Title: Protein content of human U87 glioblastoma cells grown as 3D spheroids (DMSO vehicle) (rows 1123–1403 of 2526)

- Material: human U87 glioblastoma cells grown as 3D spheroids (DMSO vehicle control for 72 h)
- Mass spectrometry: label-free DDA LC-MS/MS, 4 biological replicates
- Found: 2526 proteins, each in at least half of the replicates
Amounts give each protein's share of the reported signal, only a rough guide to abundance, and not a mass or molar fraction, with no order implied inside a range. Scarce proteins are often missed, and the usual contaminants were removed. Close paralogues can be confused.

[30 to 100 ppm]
ABCB7 (Iron-sulfur clusters transporter ABCB7, mitochondrial); ACTA1 (Actin, alpha skeletal muscle); ADAR (Double-stranded RNA-specific adenosine deaminase); ADI1 (Acireductone dioxygenase); AFG3L2 (Mitochondrial inner membrane m-AAA protease component AFG3L2); AGTRAP (Type-1 angiotensin II receptor-associated protein); AHNAK2 (Protein AHNAK2); AKR1C2 (Aldo-keto reductase family 1 member C2); ALDH7A1 (Alpha-aminoadipic semialdehyde dehydrogenase); ALG5 (Dolichyl-phosphate beta-glucosyltransferase); ALYREF (THO complex subunit 4); ANKFY1 (Rabankyrin-5); ANO6 (Anoctamin-6); ANP32E (Acidic leucine-rich nuclear phosphoprotein 32 family member E).
ANXA7 (Annexin A7); AP1B1 (AP-1 complex subunit beta-1); AP1S1 (AP-1 complex subunit sigma-1A); AP3M1 (AP-3 complex subunit mu-1); AP3S1 (AP-3 complex subunit sigma-1); APBB1IP (Amyloid beta A4 precursor protein-binding family B member 1-interacting protein); ARFGEF2 (Brefeldin A-inhibited guanine nucleotide-exchange protein 2); ARGLU1 (Arginine and glutamate-rich protein 1); ARL2 (ADP-ribosylation factor-like protein 2); ATL1 (Atlastin-1); ATP13A1 (Endoplasmic reticulum transmembrane helix translocase); ATP1B3 (Sodium/potassium-transporting ATPase subunit beta-3); ATP6V1B2 (V-type proton ATPase subunit B, brain isoform); ATP6V1H (V-type proton ATPase subunit H).
BAZ1B (Tyrosine-protein kinase BAZ1B); BCAT1 (Branched-chain-amino-acid aminotransferase, cytosolic); BCLAF1 (Bcl-2-associated transcription factor 1); BTF3L4 (Transcription factor BTF3 homolog 4); C1QTNF1 (Complement C1q tumor necrosis factor-related protein 1); CAPZB (F-actin-capping protein subunit beta); CARM1 (Histone-arginine methyltransferase CARM1); CBX5 (Chromobox protein homolog 5); CCAR1 (Cell division cycle and apoptosis regulator protein 1); CCDC124 (Coiled-coil domain-containing protein 124); CCDC47 (PAT complex subunit CCDC47); CD151 (CD151 antigen); CD2AP (CD2-associated protein); CD47 (Leukocyte surface antigen CD47).
CD55 (Complement decay-accelerating factor); CD9 (CD9 antigen); CDC23 (Cell division cycle protein 23 homolog); CENPA (Histone H3-like centromeric protein A); CHM (Rab proteins geranylgeranyltransferase component A 1); CIP2A (Protein CIP2A); COASY (Bifunctional coenzyme A synthase); COL12A1 (Collagen alpha-1(XII) chain); COMMD1 (COMM domain-containing protein 1); COMMD2 (COMM domain-containing protein 2); COPS3 (COP9 signalosome complex subunit 3); COPS6 (COP9 signalosome complex subunit 6); COX20 (Cytochrome c oxidase assembly protein COX20, mitochondrial); COX5B (Cytochrome c oxidase subunit 5B, mitochondrial).
CSNK2B (Casein kinase II subunit beta); CTSA (Lysosomal protective protein); CUL3 (Cullin-3); CYB5B (Cytochrome b5 type B); DCTN1 (Dynactin subunit 1); DDX39B (Spliceosome RNA helicase DDX39B); DHX36 (ATP-dependent DNA/RNA helicase DHX36); DIABLO (Diablo IAP-binding mitochondrial protein); DIS3 (Exosome complex exonuclease RRP44); DLD (Dihydrolipoyl dehydrogenase, mitochondrial); DLST (Dihydrolipoyllysine-residue succinyltransferase component of 2-oxoglutarate dehydrogenase complex, mitochondrial); DOCK5 (Dedicator of cytokinesis protein 5); DRG1 (Developmentally-regulated GTP-binding protein 1); DYNLL1 (Dynein light chain 1, cytoplasmic).
EBNA1BP2 (Probable rRNA-processing protein EBP2); EDIL3 (EGF-like repeat and discoidin I-like domain-containing protein 3); EEF1D (Elongation factor 1-delta); EIF2AK2 (Interferon-induced, double-stranded RNA-activated protein kinase); EIF3I (Eukaryotic translation initiation factor 3 subunit I); EIF3J (Eukaryotic translation initiation factor 3 subunit J); EIF6 (Eukaryotic translation initiation factor 6); ELAVL1 (ELAV-like protein 1); ELOC (Elongin-C); ELOVL5 (Very long chain fatty acid elongase 5); ERGIC2 (Endoplasmic reticulum-Golgi intermediate compartment protein 2); ERP44 (Endoplasmic reticulum resident protein 44); ETF1 (Eukaryotic peptide chain release factor subunit 1); FAM50A (Protein FAM50A).
FBL (rRNA 2'-O-methyltransferase fibrillarin); FKBP3 (Peptidyl-prolyl cis-trans isomerase FKBP3); FNTA (Protein farnesyltransferase/geranylgeranyltransferase type-1 subunit alpha); FUBP1 (Far upstream element-binding protein 1); GALE (UDP-glucose 4-epimerase); GALNS (N-acetylgalactosamine-6-sulfatase); GALNT7 (N-acetylgalactosaminyltransferase 7); GBF1 (Golgi-specific brefeldin A-resistance guanine nucleotide exchange factor 1); GCLC (Glutamate--cysteine ligase catalytic subunit); GDF15 (Growth/differentiation factor 15); GDI1 (Rab GDP dissociation inhibitor alpha); GET4 (Golgi to ER traffic protein 4 homolog); GFPT1 (Glutamine--fructose-6-phosphate aminotransferase [isomerizing] 1); GHITM (Growth hormone-inducible transmembrane protein).
GNB2 (Guanine nucleotide-binding protein G(I)/G(S)/G(T) subunit beta-2); GNL2 (Nucleolar GTP-binding protein 2); GOT2 (Aspartate aminotransferase, mitochondrial); GPAA1 (GPI-anchor transamidase component GPAA1); GRK2 (Beta-adrenergic receptor kinase 1); GSPT1 (Eukaryotic peptide chain release factor GTP-binding subunit ERF3A); GSTM1 (Glutathione S-transferase Mu 1); GSTM3 (Glutathione S-transferase Mu 3); H1-0 (Histone H1.0); HACD3 (Very-long-chain (3R)-3-hydroxyacyl-CoA dehydratase 3); HDGFL2 (Hepatoma-derived growth factor-related protein 2); HECTD3 (E3 ubiquitin-protein ligase HECTD3); HLA-DRB1 (HLA class II histocompatibility antigen, DRB1 beta chain); HNRNPA3 (Heterogeneous nuclear ribonucleoprotein A3).
HS2ST1 (Heparan sulfate 2-O-sulfotransferase 1); HSD11B1 (11-beta-hydroxysteroid dehydrogenase 1); HSDL1 (Inactive hydroxysteroid dehydrogenase-like protein 1); HSPA12A (Heat shock 70 kDa protein 12A); HSPA4 (Heat shock 70 kDa protein 4); HSPB1 (Heat shock protein beta-1); IDH3B (Isocitrate dehydrogenase [NAD] subunit beta, mitochondrial); IKBIP (Inhibitor of nuclear factor kappa-B kinase-interacting protein); INF2 (Inverted formin-2); ITGB3 (Integrin beta-3); JUP (Junction plakoglobin); KDELR2 (ER lumen protein-retaining receptor 2); KDSR (3-ketodihydrosphingosine reductase); KNTC1 (Kinetochore-associated protein 1).
KPNA6 (Importin subunit alpha-7); LAS1L (Ribosomal biogenesis protein LAS1L); LBR (Delta(14)-sterol reductase LBR); LIMA1 (LIM domain and actin-binding protein 1); LRBA (Lipopolysaccharide-responsive and beige-like anchor protein); MAIP1 (m-AAA protease-interacting protein 1, mitochondrial); MAN1B1 (Endoplasmic reticulum mannosyl-oligosaccharide 1,2-alpha-mannosidase); MAP1LC3B (Microtubule-associated protein 1 light chain 3 beta); MAP2K2 (Dual specificity mitogen-activated protein kinase kinase 2); MAP4 (Microtubule-associated protein 4); MMP2 (72 kDa type IV collagenase); MMS19 (MMS19 nucleotide excision repair protein homolog); MPC1 (Mitochondrial pyruvate carrier 1); MRPS5 (Small ribosomal subunit protein uS5m).
MTCH1 (Mitochondrial carrier homolog 1); MTCH2 (Mitochondrial carrier homolog 2); MYL12B (Myosin regulatory light chain 12B); MYL6 (Myosin light polypeptide 6); NBEA (Neurobeachin); NCAPD2 (Condensin complex subunit 1); NEDD4 (E3 ubiquitin-protein ligase NEDD4); NIPSNAP2 (Protein NipSnap homolog 2); NME1 (Nucleoside diphosphate kinase A); NNMT (Nicotinamide N-methyltransferase); NOC2L (Nucleolar complex protein 2 homolog); NOL9 (Polynucleotide 5'-hydroxyl-kinase NOL9); NRBP1 (Nuclear receptor-binding protein); NRDC (Nardilysin).
NRM (Nurim); NSUN2 (RNA cytosine C(5)-methyltransferase NSUN2); NT5C2 (Cytosolic purine 5'-nucleotidase); NUCB2 (Nucleobindin-2); NUP107 (Nuclear pore complex protein Nup107); NUP155 (Nuclear pore complex protein Nup155); NUTF2 (Nuclear transport factor 2); OCRL (Inositol polyphosphate 5-phosphatase OCRL); ODR4 (Protein odr-4 homolog); OGA (Protein O-GlcNAcase); P3H1 (Prolyl 3-hydroxylase 1); PC (Pyruvate carboxylase, mitochondrial); PCNA (Proliferating cell nuclear antigen); PCYOX1 (Prenylcysteine oxidase 1).
PDCD6 (Programmed cell death protein 6); PDS5B (Sister chromatid cohesion protein PDS5 homolog B); PFDN1 (Prefoldin subunit 1); PGM3 (Phosphoacetylglucosamine mutase); PHKB (Phosphorylase b kinase regulatory subunit beta); PMVK (Phosphomevalonate kinase); POLR1B (DNA-directed RNA polymerase I subunit RPA2); POLR2E (DNA-directed RNA polymerases I, II, and III subunit RPABC1); PPIG (Peptidyl-prolyl cis-trans isomerase G); PPP1CB (Serine/threonine-protein phosphatase PP1-beta catalytic subunit); PPP2R5E (Serine/threonine-protein phosphatase 2A 56 kDa regulatory subunit epsilon isoform); PPP5C (Serine/threonine-protein phosphatase 5); PRKG1 (cGMP-dependent protein kinase 1); PRPF19 (Pre-mRNA-processing factor 19).
PRPF31 (U4/U6 small nuclear ribonucleoprotein Prp31); PRPF38A (Pre-mRNA-splicing factor 38A); PRPS1 (Ribose-phosphate pyrophosphokinase 1); PSAP (Prosaposin); PSMA5 (Proteasome subunit alpha type-5); PSMC4 (26S proteasome regulatory subunit 6B); PTK2 (Focal adhesion kinase 1); PUF60 (Poly(U)-binding-splicing factor PUF60); PUM3 (Pumilio homolog 3); PWP2 (Periodic tryptophan protein 2 homolog); RAB12 (Ras-related protein Rab-12); RAB32 (Ras-related protein Rab-32); RAB6A (Ras-related protein Rab-6A); RAC1 (Ras-related C3 botulinum toxin substrate 1).
RALY (RNA-binding protein Raly); RANBP2 (E3 SUMO-protein ligase RanBP2); RBM10 (RNA-binding protein 10); RBM25 (RNA-binding protein 25); RCN1 (Reticulocalbin-1); RCN2 (Reticulocalbin-2); RPL36 (Large ribosomal subunit protein eL36); RPL36A (Large ribosomal subunit protein eL42); RPS12 (Small ribosomal subunit protein eS12); RPS20 (Small ribosomal subunit protein uS10); RPS25 (Small ribosomal subunit protein eS25); RRAGA (Ras-related GTP-binding protein A); RTCA (RNA 3'-terminal phosphate cyclase); RTCB (RNA-splicing ligase RtcB homolog).
RUSF1 (RUS family member 1); RUVBL1 (RuvB-like 1); SAE1 (SUMO-activating enzyme subunit 1); SBDS (Ribosome maturation protein SBDS); SCCPDH (Saccharopine dehydrogenase-like oxidoreductase); SDC2 (Syndecan-2); SEC11A (Signal peptidase complex catalytic subunit SEC11A); SEC24A (Protein transport protein Sec24A); SEC31A (Protein transport protein Sec31A); SEH1L (Nucleoporin SEH1); SEL1L (Protein sel-1 homolog 1); SERPINB1 (Leukocyte elastase inhibitor); SFXN3 (Sideroflexin-3); SGPL1 (Sphingosine-1-phosphate lyase 1).
SGSH (N-sulphoglucosamine sulphohydrolase); SLC16A2 (Monocarboxylate transporter 8); SLC31A1 (High affinity copper uptake protein 1); SLC3A2 (Amino acid transporter heavy chain SLC3A2); SLC6A6 (Sodium- and chloride-dependent taurine transporter); SLIRP (SRA stem-loop-interacting RNA-binding protein, mitochondrial); SMARCA1 (SWI/SNF-related matrix-associated actin-dependent regulator of chromatin subfamily A member 1); SMC1A (Structural maintenance of chromosomes protein 1A); SNX1 (Sorting nexin-1); SNX8 (Sorting nexin-8); SOD2 (Superoxide dismutase [Mn], mitochondrial); SRGN (Serglycin); SRPK2 (SRSF protein kinase 2); SRPX (Sushi repeat-containing protein SRPX).
SRSF6 (Serine/arginine-rich splicing factor 6); STK10 (Serine/threonine-protein kinase 10); STRAP (Serine-threonine kinase receptor-associated protein); STX12 (Syntaxin-12); STX4 (Syntaxin-4); SUCLA2 (Succinate--CoA ligase [ADP-forming] subunit beta, mitochondrial); SUCLG2 (Succinate--CoA ligase [GDP-forming] subunit beta, mitochondrial); SUMO2 (Small ubiquitin-related modifier 2); TAPBP (Tapasin); TARS2 (Threonine--tRNA ligase, mitochondrial); TCAF2 (TRPM8 channel-associated factor 2); TFAM (Transcription factor A, mitochondrial); THUMPD1 (THUMP domain-containing protein 1); TIMM21 (Mitochondrial import inner membrane translocase subunit Tim21).
TIMM50 (Mitochondrial import inner membrane translocase subunit TIM50); TMEM165 (Putative divalent cation/proton antiporter TMEM165); TMEM33 (Transmembrane protein 33); TMEM63B (Mechanosensitive cation channel TMEM63B); TMT1A (Thiol S-methyltransferase TMT1A); TNPO3 (Transportin-3); TOMM20 (Mitochondrial import receptor subunit TOM20 homolog); TOMM34 (Mitochondrial import receptor subunit TOM34); TOP2A (DNA topoisomerase 2-alpha); TRAM2 (Translocating chain-associated membrane protein 2); TXNDC17 (Thioredoxin domain-containing protein 17); TXNDC5 (Thioredoxin domain-containing protein 5); UBE2D3 (Ubiquitin-conjugating enzyme E2 D3); UBE2NL (Putative ubiquitin-conjugating enzyme E2 N-like).
UBE2Z (Ubiquitin-conjugating enzyme E2 Z); UFC1 (Ubiquitin-fold modifier-conjugating enzyme 1); UNC50 (Protein unc-50 homolog); USP24 (Ubiquitin carboxyl-terminal hydrolase 24); UTP3 (Something about silencing protein 10); UTP4 (U3 small nucleolar RNA-associated protein 4 homolog); UTP6 (U3 small nucleolar RNA-associated protein 6 homolog); UTY (Histone demethylase UTY); VPS13A (Intermembrane lipid transfer protein VPS13A); WNK1 (Serine/threonine-protein kinase WNK1); WNT5A (Protein Wnt-5a); XAB2 (Pre-mRNA-splicing factor SYF1); YIPF5 (Protein YIPF5); YIPF6 (Protein YIPF6).
YKT6 (Synaptobrevin homolog YKT6).